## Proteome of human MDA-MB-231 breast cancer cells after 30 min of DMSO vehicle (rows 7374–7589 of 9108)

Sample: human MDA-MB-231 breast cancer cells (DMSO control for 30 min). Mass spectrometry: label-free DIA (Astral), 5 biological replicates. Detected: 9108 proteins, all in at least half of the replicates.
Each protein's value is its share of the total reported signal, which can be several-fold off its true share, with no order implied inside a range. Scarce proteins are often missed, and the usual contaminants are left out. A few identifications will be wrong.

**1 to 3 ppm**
{"gene": "ABCB8", "accession": "Q9NUT2", "description": "Mitochondrial potassium channel ATP-binding subunit"}
{"gene": "ABHD17C", "accession": "Q6PCB6", "description": "Alpha/beta hydrolase domain-containing protein 17C"}
{"gene": "ADARB1", "accession": "P78563", "description": "Double-stranded RNA-specific editase 1"}
{"gene": "AGGF1", "accession": "Q8N302", "description": "Angiogenic factor with G patch and FHA domains 1"}
{"gene": "ALKBH6", "accession": "Q3KRA9", "description": "Probable RNA/DNA demethylase ALKBH6"}
{"gene": "ANAPC11", "accession": "Q9NYG5", "description": "Anaphase-promoting complex subunit 11"}
{"gene": "ANKH", "accession": "Q9HCJ1", "description": "Mineralization regulator ANKH"}
{"gene": "ANKRD13C", "accession": "Q8N6S4", "description": "Ankyrin repeat domain-containing protein 13C"}
{"gene": "AP3S2", "accession": "P59780", "description": "AP-3 complex subunit sigma-2"}
{"gene": "AP5B1", "accession": "Q2VPB7", "description": "AP-5 complex subunit beta-1"}
{"gene": "ARHGEF26", "accession": "Q96DR7", "description": "Rho guanine nucleotide exchange factor 26"}
{"gene": "ARMCX5", "accession": "Q6P1M9", "description": "Armadillo repeat-containing X-linked protein 5"}
{"gene": "ARSL", "accession": "P51690", "description": "Arylsulfatase L"}
{"gene": "ASPHD1", "accession": "Q5U4P2", "description": "Aspartate beta-hydroxylase domain-containing protein 1"}
{"gene": "ATG14", "accession": "Q6ZNE5", "description": "Beclin 1-associated autophagy-related key regulator"}
{"gene": "ATG4C", "accession": "Q96DT6", "description": "Cysteine protease ATG4C"}
{"gene": "B4GALT7", "accession": "Q9UBV7", "description": "Beta-1,4-galactosyltransferase 7"}
{"gene": "BACE1", "accession": "P56817", "description": "Beta-secretase 1"}
{"gene": "BARD1", "accession": "Q99728", "description": "BRCA1-associated RING domain protein 1"}
{"gene": "BBS9", "accession": "Q3SYG4", "description": "Protein PTHB1"}
{"gene": "BEND3", "accession": "Q5T5X7", "description": "BEN domain-containing protein 3"}
{"gene": "BEND7", "accession": "Q8N7W2", "description": "BEN domain-containing protein 7"}
{"gene": "BLTP2", "accession": "Q14667", "description": "Bridge-like lipid transfer protein family member 2"}
{"gene": "BRD1", "accession": "O95696", "description": "Bromodomain-containing protein 1"}
{"gene": "BSCL2", "accession": "Q96G97", "description": "Seipin"}
{"gene": "C15orf39", "accession": "Q6ZRI6", "description": "Uncharacterized protein C15orf39"}
{"gene": "C1orf21", "accession": "Q9H246", "description": "Uncharacterized protein C1orf21"}
{"gene": "C2CD3", "accession": "Q4AC94", "description": "C2 domain-containing protein 3"}
{"gene": "CABIN1", "accession": "Q9Y6J0", "description": "Calcineurin-binding protein cabin-1"}
{"gene": "CAMKK1", "accession": "Q8N5S9", "description": "Calcium/calmodulin-dependent protein kinase kinase 1"}
{"gene": "CCDC28B", "accession": "Q9BUN5", "description": "Coiled-coil domain-containing protein 28B"}
{"gene": "CDAN1", "accession": "Q8IWY9", "description": "Codanin-1"}
{"gene": "CDK19", "accession": "Q9BWU1", "description": "Cyclin-dependent kinase 19"}
{"gene": "CENPN", "accession": "Q96H22", "description": "Centromere protein N"}
{"gene": "CENPO", "accession": "Q9BU64", "description": "Centromere protein O"}
{"gene": "CHKB", "accession": "Q9Y259", "description": "Choline/ethanolamine kinase"}
{"gene": "CHSY1", "accession": "Q86X52", "description": "Chondroitin sulfate synthase 1"}
{"gene": "CHTF8", "accession": "P0CG13", "description": "Chromosome transmission fidelity protein 8 homolog"}
{"gene": "CLCN6", "accession": "P51797", "description": "H(+)/Cl(-) exchange transporter 6"}
{"gene": "CLOCK", "accession": "O15516", "description": "Circadian locomoter output cycles protein kaput"}
{"gene": "CLYBL", "accession": "Q8N0X4", "description": "Citramalyl-CoA lyase, mitochondrial"}
{"gene": "COBLL1", "accession": "Q53SF7", "description": "Cordon-bleu protein-like 1"}
{"gene": "CSNK1G1", "accession": "Q9HCP0", "description": "Casein kinase I isoform gamma-1"}
{"gene": "CST4", "accession": "P01036", "description": "Cystatin-S"}
{"gene": "CUL9", "accession": "Q8IWT3", "description": "Cullin-9"}
{"gene": "CYBA", "accession": "P13498", "description": "Cytochrome b-245 light chain"}
{"gene": "CYP1B1", "accession": "Q16678", "description": "Cytochrome P450 1B1"}
{"gene": "CYP2S1", "accession": "Q96SQ9", "description": "Cytochrome P450 2S1"}
{"gene": "DCUN1D4", "accession": "Q92564", "description": "DCN1-like protein 4"}
{"gene": "DGCR2", "accession": "P98153", "description": "Integral membrane protein DGCR2/IDD"}
{"gene": "DHX34", "accession": "Q14147", "description": "Probable ATP-dependent RNA helicase DHX34"}
{"gene": "DNAJC15", "accession": "Q9Y5T4", "description": "DnaJ homolog subfamily C member 15"}
{"gene": "DONSON", "accession": "Q9NYP3", "description": "Protein downstream neighbor of Son"}
{"gene": "DSTYK", "accession": "Q6XUX3", "description": "Dual serine/threonine and tyrosine protein kinase"}
{"gene": "DTNB", "accession": "O60941", "description": "Dystrobrevin beta"}
{"gene": "EBAG9", "accession": "O00559", "description": "Receptor-binding cancer antigen expressed on SiSo cells"}
{"gene": "EEF1AKMT2", "accession": "Q5JPI9", "description": "EEF1A lysine methyltransferase 2"}
{"gene": "EFCAB7", "accession": "A8K855", "description": "EF-hand calcium-binding domain-containing protein 7"}
{"gene": "ELF2", "accession": "Q15723", "description": "ETS-related transcription factor Elf-2"}
{"gene": "ELFN2", "accession": "Q5R3F8", "description": "Protein phosphatase 1 regulatory subunit 29"}
{"gene": "ELL", "accession": "P55199", "description": "RNA polymerase II elongation factor ELL"}
{"gene": "ENTPD5", "accession": "O75356", "description": "Nucleoside diphosphate phosphatase ENTPD5"}
{"gene": "EPHB3", "accession": "P54753", "description": "Ephrin type-B receptor 3"}
{"gene": "F10", "accession": "P00742", "description": "Coagulation factor X"}
{"gene": "FAAP100", "accession": "Q0VG06", "description": "Fanconi anemia core complex-associated protein 100"}
{"gene": "FAM89A", "accession": "Q96GI7", "description": "Protein FAM89A"}
{"gene": "FBRS", "accession": "Q9HAH7", "description": "Probable fibrosin-1"}
{"gene": "FBXO38", "accession": "Q6PIJ6", "description": "F-box only protein 38"}
{"gene": "FBXW8", "accession": "Q8N3Y1", "description": "F-box/WD repeat-containing protein 8"}
{"gene": "FBXW9", "accession": "Q5XUX1", "description": "F-box/WD repeat-containing protein 9"}
{"gene": "FHIP1A", "accession": "Q05DH4", "description": "FHF complex subunit HOOK-interacting protein 1A"}
{"gene": "FKRP", "accession": "Q9H9S5", "description": "Ribitol 5-phosphate transferase FKRP"}
{"gene": "FLVCR1", "accession": "Q9Y5Y0", "description": "Choline/ethanolamine transporter FLVCR1"}
{"gene": "FNIP1", "accession": "Q8TF40", "description": "Folliculin-interacting protein 1"}
{"gene": "GAB1", "accession": "Q13480", "description": "GRB2-associated-binding protein 1"}
{"gene": "GARRE1", "accession": "O15063", "description": "Granule associated Rac and RHOG effector protein 1"}
{"gene": "GDF15", "accession": "Q99988", "description": "Growth/differentiation factor 15"}
{"gene": "GINM1", "accession": "Q9NU53", "description": "Glycoprotein integral membrane protein 1"}
{"gene": "GNB5", "accession": "O14775", "description": "Guanine nucleotide-binding protein subunit beta-5"}
{"gene": "GPBP1", "accession": "Q86WP2", "description": "Vasculin"}
{"gene": "GRAMD4", "accession": "Q6IC98", "description": "GRAM domain-containing protein 4"}
{"gene": "GSE1", "accession": "Q14687", "description": "Genetic suppressor element 1"}
{"gene": "HERC6", "accession": "Q8IVU3", "description": "Probable E3 ubiquitin-protein ligase HERC6"}
{"gene": "HERPUD2", "accession": "Q9BSE4", "description": "Homocysteine-responsive endoplasmic reticulum-resident ubiquitin-like domain member 2 protein"}
{"gene": "HIF1A", "accession": "Q16665", "description": "Hypoxia-inducible factor 1-alpha"}
{"gene": "IFRD1", "accession": "O00458", "description": "Interferon-related developmental regulator 1"}
{"gene": "IL17RA", "accession": "Q96F46", "description": "Interleukin-17 receptor A"}
{"gene": "ITPKC", "accession": "Q96DU7", "description": "Inositol-trisphosphate 3-kinase C"}
{"gene": "JOSD2", "accession": "Q8TAC2", "description": "Josephin-2"}
{"gene": "KCNJ10", "accession": "P78508", "description": "ATP-sensitive inward rectifier potassium channel 10"}
{"gene": "KDM1B", "accession": "Q8NB78", "description": "Lysine-specific histone demethylase 2"}
{"gene": "KIF16B", "accession": "Q96L93", "description": "Kinesin-like protein KIF16B"}
{"gene": "KLHDC2", "accession": "Q9Y2U9", "description": "Kelch domain-containing protein 2"}
{"gene": "L3MBTL2", "accession": "Q969R5", "description": "Lethal(3)malignant brain tumor-like protein 2"}
{"gene": "LCMT2", "accession": "O60294", "description": "tRNA wybutosine-synthesizing protein 4"}
{"gene": "LIFR", "accession": "P42702", "description": "Leukemia inhibitory factor receptor"}
{"gene": "LIN9", "accession": "Q5TKA1", "description": "Protein lin-9 homolog"}
{"gene": "LRIG2", "accession": "O94898", "description": "Leucine-rich repeats and immunoglobulin-like domains protein 2"}
{"gene": "LTO1", "accession": "Q8WV07", "description": "Protein LTO1 homolog"}
{"gene": "LYSMD3", "accession": "Q7Z3D4", "description": "LysM and putative peptidoglycan-binding domain-containing protein 3"}
{"gene": "MAP3K6", "accession": "O95382", "description": "Mitogen-activated protein kinase kinase kinase 6"}
{"gene": "MAP9", "accession": "Q49MG5", "description": "Microtubule-associated protein 9"}
{"gene": "MAPK6", "accession": "Q16659", "description": "Mitogen-activated protein kinase 6"}
{"gene": "MBOAT2", "accession": "Q6ZWT7", "description": "Membrane-bound glycerophospholipid O-acyltransferase 2"}
{"gene": "MCM8", "accession": "Q9UJA3", "description": "DNA helicase MCM8"}
{"gene": "MCRS1", "accession": "Q96EZ8", "description": "Microspherule protein 1"}
{"gene": "MGAT5", "accession": "Q09328", "description": "Alpha-1,6-mannosylglycoprotein 6-beta-N-acetylglucosaminyltransferase A"}
{"gene": "MLLT10", "accession": "P55197", "description": "Protein AF-10"}
{"gene": "MMAA", "accession": "Q8IVH4", "description": "Methylmalonic aciduria type A protein, mitochondrial"}
{"gene": "MTUS1", "accession": "Q9ULD2", "description": "Microtubule-associated tumor suppressor 1"}
{"gene": "MYO9A", "accession": "B2RTY4", "description": "Unconventional myosin-IXa"}
{"gene": "NAA40", "accession": "Q86UY6", "description": "N-alpha-acetyltransferase 40"}
{"gene": "NABP1", "accession": "Q96AH0", "description": "SOSS complex subunit B2"}
{"gene": "NACC2", "accession": "Q96BF6", "description": "Nucleus accumbens-associated protein 2"}
{"gene": "NAP1L5", "accession": "Q96NT1", "description": "Nucleosome assembly protein 1-like 5"}
{"gene": "NCOA2", "accession": "Q15596", "description": "Nuclear receptor coactivator 2"}
{"gene": "NECTIN1", "accession": "Q15223", "description": "Nectin-1"}
{"gene": "NIN", "accession": "Q8N4C6", "description": "Ninein"}
{"gene": "NINJ1", "accession": "Q92982", "description": "Ninjurin-1"}
{"gene": "NOL4L", "accession": "Q96MY1", "description": "Nucleolar protein 4-like"}
{"gene": "NPDC1", "accession": "Q9NQX5", "description": "Neural proliferation differentiation and control protein 1"}
{"gene": "NR1H2", "accession": "P55055", "description": "Oxysterols receptor LXR-beta"}
{"gene": "NR3C2", "accession": "P08235", "description": "Mineralocorticoid receptor"}
{"gene": "NUDT6", "accession": "P53370", "description": "Nucleoside diphosphate-linked moiety X motif 6"}
{"gene": "OBI1", "accession": "Q5W0B1", "description": "ORC ubiquitin ligase 1"}
{"gene": "OGFOD2", "accession": "Q6N063", "description": "2-oxoglutarate and iron-dependent oxygenase domain-containing protein 2"}
{"gene": "OSCP1", "accession": "Q8WVF1", "description": "Protein OSCP1"}
{"gene": "OTUD1", "accession": "Q5VV17", "description": "OTU domain-containing protein 1"}
{"gene": "OTUD5", "accession": "Q96G74", "description": "OTU domain-containing protein 5"}
{"gene": "PAGR1", "accession": "Q9BTK6", "description": "PAXIP1-associated glutamate-rich protein 1"}
{"gene": "PAQR4", "accession": "Q8N4S7", "description": "Progestin and adipoQ receptor family member 4"}
{"gene": "PCDHGC3", "accession": "Q9UN70", "description": "Protocadherin gamma-C3"}
{"gene": "PDSS1", "accession": "Q5T2R2", "description": "All trans-polyprenyl-diphosphate synthase PDSS1"}
{"gene": "PHF12", "accession": "Q96QT6", "description": "PHD finger protein 12"}
{"gene": "PHLPP2", "accession": "Q6ZVD8", "description": "PH domain leucine-rich repeat-containing protein phosphatase 2"}
{"gene": "PIGA", "accession": "P37287", "description": "Phosphatidylinositol N-acetylglucosaminyltransferase subunit A"}
{"gene": "PITX2", "accession": "Q99697", "description": "Pituitary homeobox 2"}
{"gene": "PKNOX1", "accession": "P55347", "description": "Homeobox protein PKNOX1"}
{"gene": "PLBD1", "accession": "Q6P4A8", "description": "Phospholipase B-like 1"}
{"gene": "PLD2", "accession": "O14939", "description": "Phospholipase D2"}
{"gene": "PLEKHA4", "accession": "Q9H4M7", "description": "Pleckstrin homology domain-containing family A member 4"}
{"gene": "PLEKHA8", "accession": "Q96JA3", "description": "Pleckstrin homology domain-containing family A member 8"}
{"gene": "POGLUT2", "accession": "Q6UW63", "description": "Protein O-glucosyltransferase 2"}
{"gene": "POLD4", "accession": "Q9HCU8", "description": "DNA polymerase delta subunit 4"}
{"gene": "POLM", "accession": "Q9NP87", "description": "DNA-directed DNA/RNA polymerase mu"}
{"gene": "PRKCZ", "accession": "Q05513", "description": "Protein kinase C zeta type"}
{"gene": "PROS1", "accession": "P07225", "description": "Vitamin K-dependent protein S"}
{"gene": "PTCD2", "accession": "Q8WV60", "description": "Pentatricopeptide repeat-containing protein 2, mitochondrial"}
{"gene": "PTGR3", "accession": "Q8N4Q0", "description": "Prostaglandin reductase 3"}
{"gene": "PTPRU", "accession": "Q92729", "description": "Receptor-type tyrosine-protein phosphatase U"}
{"gene": "R3HDM2", "accession": "Q9Y2K5", "description": "R3H domain-containing protein 2"}
{"gene": "RABL2B", "accession": "Q9UNT1", "description": "Rab-like protein 2B"}
{"gene": "RAD9A", "accession": "Q99638", "description": "Cell cycle checkpoint control protein RAD9A"}
{"gene": "RALGAPA2", "accession": "Q2PPJ7", "description": "Ral GTPase-activating protein subunit alpha-2"}
{"gene": "RBFA", "accession": "Q8N0V3", "description": "Putative ribosome-binding factor A, mitochondrial"}
{"gene": "REL", "accession": "Q04864", "description": "Proto-oncogene c-Rel"}
{"gene": "RGP1", "accession": "Q92546", "description": "RAB6A-GEF complex partner protein 2"}
{"gene": "RHOD", "accession": "O00212", "description": "Rho-related GTP-binding protein RhoD"}
{"gene": "RNASEL", "accession": "Q05823", "description": "2-5A-dependent ribonuclease"}
{"gene": "RNF11", "accession": "Q9Y3C5", "description": "RING finger protein 11"}
{"gene": "RNF130", "accession": "Q86XS8", "description": "E3 ubiquitin-protein ligase RNF130"}
{"gene": "RNF4", "accession": "P78317", "description": "E3 ubiquitin-protein ligase RNF4"}
{"gene": "RNF41", "accession": "Q9H4P4", "description": "E3 ubiquitin-protein ligase NRDP1"}
{"gene": "RRN3", "accession": "Q9NYV6", "description": "RNA polymerase I-specific transcription initiation factor RRN3"}
{"gene": "SARAF", "accession": "Q96BY9", "description": "Store-operated calcium entry-associated regulatory factor"}
{"gene": "SARG", "accession": "Q9BW04", "description": "Specifically androgen-regulated gene protein"}
{"gene": "SCAI", "accession": "Q8N9R8", "description": "Protein SCAI"}
{"gene": "SEMA3A", "accession": "Q14563", "description": "Semaphorin-3A"}
{"gene": "SERINC5", "accession": "Q86VE9", "description": "Serine incorporator 5"}
{"gene": "SGSH", "accession": "P51688", "description": "N-sulphoglucosamine sulphohydrolase"}
{"gene": "SH2D5", "accession": "Q6ZV89", "description": "SH2 domain-containing protein 5"}
{"gene": "SHQ1", "accession": "Q6PI26", "description": "Protein SHQ1 homolog"}
{"gene": "SLC25A17", "accession": "O43808", "description": "Peroxisomal membrane protein PMP34"}
{"gene": "SLC25A36", "accession": "Q96CQ1", "description": "Solute carrier family 25 member 36"}
{"gene": "SLC43A1", "accession": "O75387", "description": "Large neutral amino acids transporter small subunit 3"}
{"gene": "SNX14", "accession": "Q9Y5W7", "description": "Sorting nexin-14"}
{"gene": "SORL1", "accession": "Q92673", "description": "Sortilin-related receptor"}
{"gene": "SPATA2", "accession": "Q9UM82", "description": "Spermatogenesis-associated protein 2"}
{"gene": "SPRED1", "accession": "Q7Z699", "description": "Sprouty-related, EVH1 domain-containing protein 1"}
{"gene": "STK33", "accession": "Q9BYT3", "description": "Serine/threonine-protein kinase 33"}
{"gene": "SWI5", "accession": "Q1ZZU3", "description": "DNA repair protein SWI5 homolog"}
{"gene": "SYTL1", "accession": "Q8IYJ3", "description": "Synaptotagmin-like protein 1"}
{"gene": "TAF1C", "accession": "Q15572", "description": "TATA box-binding protein-associated factor RNA polymerase I subunit C"}
{"gene": "TAF3", "accession": "Q5VWG9", "description": "Transcription initiation factor TFIID subunit 3"}
{"gene": "TAFAZZIN", "accession": "Q16635", "description": "Tafazzin"}
{"gene": "TBC1D9", "accession": "Q6ZT07", "description": "TBC1 domain family member 9"}
{"gene": "TCEAL9", "accession": "Q9UHQ7", "description": "Transcription elongation factor A protein-like 9"}
{"gene": "TCF7L2", "accession": "Q9NQB0", "description": "Transcription factor 7-like 2"}
{"gene": "TEC", "accession": "P42680", "description": "Tyrosine-protein kinase Tec"}
{"gene": "TFPT", "accession": "P0C1Z6", "description": "TCF3 fusion partner"}
{"gene": "TLCD3A", "accession": "Q8TBR7", "description": "TLC domain-containing protein 3A"}
{"gene": "TMCO6", "accession": "Q96DC7", "description": "Transmembrane and coiled-coil domain-containing protein 6"}
{"gene": "TMEM39B", "accession": "Q9GZU3", "description": "Transmembrane protein 39B"}
{"gene": "TNRC6C", "accession": "Q9HCJ0", "description": "Trinucleotide repeat-containing gene 6C protein"}
{"gene": "TOB2", "accession": "Q14106", "description": "Protein Tob2"}
{"gene": "TPGS1", "accession": "Q6ZTW0", "description": "Tubulin polyglutamylase complex subunit 1"}
{"gene": "TRAF3", "accession": "Q13114", "description": "TNF receptor-associated factor 3"}
{"gene": "TRAF7", "accession": "Q6Q0C0", "description": "E3 ubiquitin-protein ligase TRAF7"}
{"gene": "TSEN2", "accession": "Q8NCE0", "description": "tRNA-splicing endonuclease subunit Sen2"}
{"gene": "TTC9", "accession": "Q92623", "description": "Tetratricopeptide repeat protein 9A"}
{"gene": "TUSC1", "accession": "Q2TAM9", "description": "Tumor suppressor candidate gene 1 protein"}
{"gene": "TXNDC16", "accession": "Q9P2K2", "description": "Thioredoxin domain-containing protein 16"}
{"gene": "UBE3B", "accession": "Q7Z3V4", "description": "Ubiquitin-protein ligase E3B"}
{"gene": "WDR24", "accession": "Q96S15", "description": "GATOR2 complex protein WDR24"}
{"gene": "WNK3", "accession": "Q9BYP7", "description": "Serine/threonine-protein kinase WNK3"}
{"gene": "XPR1", "accession": "Q9UBH6", "description": "Solute carrier family 53 member 1"}
{"gene": "YAF2", "accession": "Q8IY57", "description": "YY1-associated factor 2"}
{"gene": "ZC3H12C", "accession": "Q9C0D7", "description": "Probable ribonuclease ZC3H12C"}
{"gene": "ZC3H8", "accession": "Q8N5P1", "description": "Zinc finger CCCH domain-containing protein 8"}
{"gene": "ZCCHC4", "accession": "Q9H5U6", "description": "rRNA N(6)-adenosine-methyltransferase ZCCHC4"}
{"gene": "ZCCHC7", "accession": "Q8N3Z6", "description": "Zinc finger CCHC domain-containing protein 7"}
{"gene": "ZNF280D", "accession": "Q6N043", "description": "Zinc finger protein 280D"}
{"gene": "ZNF316", "accession": "A6NFI3", "description": "Zinc finger protein 316"}
{"gene": "ZNF564", "accession": "Q8TBZ8", "description": "Zinc finger protein 564"}
{"gene": "ZNF580", "accession": "Q9UK33", "description": "Zinc finger protein 580"}
{"gene": "ZSCAN26", "accession": "Q16670", "description": "Zinc finger and SCAN domain-containing protein 26"}